Title: Rattus norvegicus Znf384, Zinc finger protein 384

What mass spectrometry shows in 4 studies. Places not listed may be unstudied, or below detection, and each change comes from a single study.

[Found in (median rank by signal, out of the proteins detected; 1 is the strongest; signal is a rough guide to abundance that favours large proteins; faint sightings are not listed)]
• thymus [rank 1900 of 3800 (1 study)]
• heart primordium [rank 4000 of 7200 (1 study)]
• NR8383 cells [rank 4200 of 6000 (1 study)]
• primitive heart tube [rank 4600 of 7100 (1 study)]
• INS-1E cells [rank 6900 of 10000 (1 study)]

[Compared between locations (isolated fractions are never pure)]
• Rattus norvegicus INS-1E cells; membrane fraction vs total lysate: 2.3x higher (n=3)